REI1 (Rei1p) in Candida albicans

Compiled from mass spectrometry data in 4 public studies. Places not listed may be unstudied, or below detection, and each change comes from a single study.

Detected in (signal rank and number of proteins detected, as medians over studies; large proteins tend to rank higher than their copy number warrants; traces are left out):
  cultured cells [#1200 of 3600 (3 studies, 1200 to 1300)]
  bone marrow-derived macrophages (Mus musculus with Candida albicans) [#6300 of 9300 (1 study)]

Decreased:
  YNB-NAG vs YNB minimal medium [Candida albicans SC5314 cells]: 2.2-fold (n=4)
  Lee medium vs YNB minimal medium [Candida albicans SC5314 cells]: 4-fold (n=4)